# PIK3R3 Phosphatidylinositol 3-kinase regulatory subunit gamma in Homo sapiens

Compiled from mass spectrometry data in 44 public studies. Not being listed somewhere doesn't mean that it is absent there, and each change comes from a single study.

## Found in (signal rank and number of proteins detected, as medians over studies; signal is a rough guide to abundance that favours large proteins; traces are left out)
fibroblasts (Homo sapiens with Human betaherpesvirus 5) | no. 2400 of 6900 (1 study)
fibroblasts | no. 2400 of 6800 (1 study)
SK-MEL-28 cells | no. 4400 of 11000 (1 study)
A375 cells | no. 4000 of 9000 (1 study)
HFFF-TERT fibroblasts (Homo sapiens with Human betaherpesvirus 5) | no. 3600 of 6200 (1 study)
HEK293T cells | no. 4500 of 7600 (3 studies, 3600 to 6800)
HEK293 cells | no. 5100 of 8800 (4 studies, 3100 to 6100)
1321N1 cells | no. 6200 of 11000 (1 study)
MDA-MB-468 cells | no. 6700 of 11000 (1 study)
Huh7 cells | no. 7600 of 11000 (1 study)

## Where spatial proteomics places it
cytosol, including cytoskeleton | HCC827 cells
actin cytoskeleton | HEK293 cells

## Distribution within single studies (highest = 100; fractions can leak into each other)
autonomic ganglia cancer cell lines 100, pleura cancer cell lines 74, central nervous system cancer cell lines 67, thyroid cancer cells 57, down to haematopoietic and lymphoid cancer cell lines 8
HCC70 cells 100, HCC1187 cells 87, HCC1937 cells 75, SK-BR-3 cells 74, down to MCF7 cells 38
HCC1419 cells 100, HCC1143 cells 82, MDA-MB-157 cells 73, SUM149PT cells 73, down to CAL-51 cells 35
HCC2157 cells 100, MDA-MB-453 cells 67, MDA-MB-468 cells 64, HCC1937 cells 58, down to MDA-MB-231 cells 36
Kasumi-9 cells 100, KARPAS-45 cells 89, COG-LL-394h cells 86, 697 cells 82, down to MOLT-13 cells 21

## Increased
influenza A virus infection (18 h) vs mock — human A549 cells — 1.7-fold (n=3)
Sendai virus (6 h) vs uninfected — human fibroblast cells — 1.7-fold (n=2)
Sendai virus (8 h) vs uninfected — human fibroblast cells — 1.9-fold (n=2)
MG132 vs untreated, in wild type — mitochondria isolated from human HEK293 cells — 1.7-fold (n=3)
MFN2-FLAG re-expression vs MFN2 knockout — human HEK293 cells — 1.9-fold (n=5)
MLN4924 (2 µM, 24 h) vs DMSO — human HEK293T cells — 3-fold (n=3)
miR-34a vs negative control siRNA — human HEK293T cells — 1.3-fold (n=5)
LYSET knockout vs wild type — lysosomes purified from human HEK293T cells — 4.8-fold (n=3)
day 8 vs day 0 of neuronal differentiation — H9 human embryonic stem cells differentiating into induced neurons by NGN2 induction — 1.7-fold (n=2)
day 10 vs day 0 of neuronal differentiation — H9 human embryonic stem cells differentiating into induced neurons by NGN2 induction — 1.9-fold (n=2)
day 12 vs day 0 of neuronal differentiation — H9 human embryonic stem cells differentiating into induced neurons by NGN2 induction — 1.9-fold (n=2)
ATG12 knockout vs wild type — day-12 induced neurons derived from human H9 embryonic stem cells — 1.4-fold (n=3)
day 7 of neuronal induction vs undifferentiated iPSCs — human iPSC-derived cells carrying doxycycline-inducible NGN2, cultured feeder-free — quantified only in Day 7 neurons (n=3)
day 14 of neuronal induction vs undifferentiated iPSCs — human iPSC-derived cells carrying doxycycline-inducible NGN2, cultured feeder-free — quantified only in Day 14 neurons (n=3)
day 7 of neuronal differentiation vs undifferentiated iPSCs — human KOLF2.1J iPSCs differentiated into neurons in culture — quantified only in day 7 (n=5)
day 10 of neuronal differentiation vs undifferentiated iPSCs — human KOLF2.1J iPSCs differentiated into neurons in culture — quantified only in day 10 (n=5)
long-term estrogen-deprived (LTED) vs parental, both serum-starved and unstimulated — human MCF7 breast cancer cells — 3.9-fold (n=3)
palbociclib (7 days) vs DMSO, in serum-containing medium — human MDA-MB-231 breast cancer cells — 1.4-fold (n=2)
palbociclib (7 days) vs DMSO, serum-free medium for the last 24 h — human MDA-MB-231 breast cancer cells — 1.4-fold (n=3)
RMC-7977 (168 h) vs DMSO — human PANC-1 pancreatic cancer cells — 1.8-fold (n=3)
sotorasib (3 days) vs DMSO — human pancreatic ductal adenocarcinoma cells — 2.2-fold (n=3)
sotorasib (5 days) vs DMSO — human pancreatic ductal adenocarcinoma cells — 1.7-fold (n=3)

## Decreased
gefitinib-resistant HCC827/GR vs parental HCC827 — human HCC827 lung adenocarcinoma cells — quantified only in HCC827 parental (n=3)
BI03058451 (1 µM, 24 h) vs DMSO — human HEK293 cells — 1.6-fold (n=3)
cycloheximide (100 µg/ml, 24 h) vs DMSO — human HEK293 cells — 1.6-fold (n=3)
CC-885 (1 µM, 24 h) vs DMSO — human HEK293 cells — 1.5-fold (n=3)
MFN2 knockout vs wild type — human HEK293 cells — 1.5-fold (n=5)
hypoxia (1% O2, 1 week) vs normoxia (21% O2) — human HEK293 wild-type cells — quantified only in Normoxia (n=3)
doxycycline-induced SPG7 E409Q vs uninduced (DMSO) — human HEK cells with inducible His-tagged SPG7 — 2.2-fold (n=5)
diclofenac vs DMSO vehicle — human HepG2 hepatoma cells — 4.2-fold (n=3)
compound T (48 h) vs DMSO — human LNCaP cells — 1.8-fold (n=3)
10 µM TBBPA vs DMSO (8 days) — in vitro differentiated human SGBS adipocytes — 1.8-fold (n=4)

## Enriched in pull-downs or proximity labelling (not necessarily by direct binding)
RAF1 K375M-TurboID vs GFP-TurboID, both in full medium — streptavidin pull-downs of biotinylated proteins from human cells with doxycycline-inducible TurboID fusions — 5.1-fold (n=3)
RAF1 K375M-TurboID vs GFP-TurboID, both amino acid starved for 30 min — streptavidin pull-downs of biotinylated proteins from human cells with doxycycline-inducible TurboID fusions — 3-fold (n=3)
RAF1 catalytic domain-TurboID vs GFP-TurboID, both in full medium — streptavidin pull-downs of biotinylated proteins from human cells with doxycycline-inducible TurboID fusions — 4.1-fold (n=3)
RAF1 catalytic domain-TurboID vs GFP-TurboID, both amino acid starved for 30 min — streptavidin pull-downs of biotinylated proteins from human cells with doxycycline-inducible TurboID fusions — 3.7-fold (n=3)
wild-type GCase pull-down vs empty vector control — anti-FLAG pull-downs from human Flp-In T-REx HEK293 cells inducibly expressing V5-FLAG-tagged GCase or empty vector — 4.7-fold (n=2)
E326K GCase pull-down vs empty vector control — anti-FLAG pull-downs from human Flp-In T-REx HEK293 cells inducibly expressing V5-FLAG-tagged GCase or empty vector — 6-fold (n=2)
L444P GCase pull-down vs empty vector control — anti-FLAG pull-downs from human Flp-In T-REx HEK293 cells inducibly expressing V5-FLAG-tagged GCase or empty vector — 5.8-fold (n=2)
EPHB6-BirA*-FLAG pull-down vs YFP-BirA*-FLAG control — streptavidin pull-downs from human Flp-In T-REx HEK293 cells expressing BirA* fusion proteins, treated with tetracycline and biotin — quantified only in EPHB6 bait (n=3)
GFP-NRBP1 pull-down vs wild-type cells (no GFP), untreated — anti-GFP pull-downs from human HEK293 cells — quantified only in GFP-NRBP1 untreated (n=5, technical repeats)
GFP-NRBP1 pull-down vs wild-type cells (no GFP), both treated with 0.5 M sorbitol for 30 min — anti-GFP pull-downs from human HEK293 cells — quantified only in GFP-NRBP1 sorbitol (n=5, technical repeats)
TurboID-TMEM192 vs cytosolic TurboID-NES, both after starvation and replenishment — streptavidin pull-downs of biotinylated proteins from human Flp-In T-REx 293 cells expressing TurboID fusions — 2.7-fold (n=3)
miniTurbo-CSNK1G1 (30 min biotin) vs miniTurbo-V5 alone (60 min biotin) — streptavidin pull-downs from human HEK293T cells — quantified only in CK1γ1 bait (n=3)
miniTurbo-CSNK1G3 (30 min biotin) vs miniTurbo-V5 alone (60 min biotin) — streptavidin pull-downs from human HEK293T cells — quantified only in CK1γ3 bait (n=3)
EPHA2-BirA*-FLAG BioID vs YFP-BirA*-FLAG control — streptavidin pull-downs from human HEK293 T-REx cells expressing BirA*-FLAG fusions, induced with tetracycline and treated with biotin — quantified only in EPHA2 BioID (n=3)

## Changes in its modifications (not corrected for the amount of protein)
Y199 tyrosine phosphorylation (Q92569): CSK inhibitor (15 min) vs DMSO — human HBL1 B-cell lymphoma cells — 1.6-fold higher (n=3)
Y199 tyrosine phosphorylation (Q92569): CSK inhibitor (120 min) vs DMSO — human HBL1 B-cell lymphoma cells — 1.5-fold higher (n=3)
Y199 tyrosine phosphorylation (Q92569): CSK inhibitor (120 min) vs DMSO — human TMD8 B-cell lymphoma cells — 2.1-fold higher (n=3)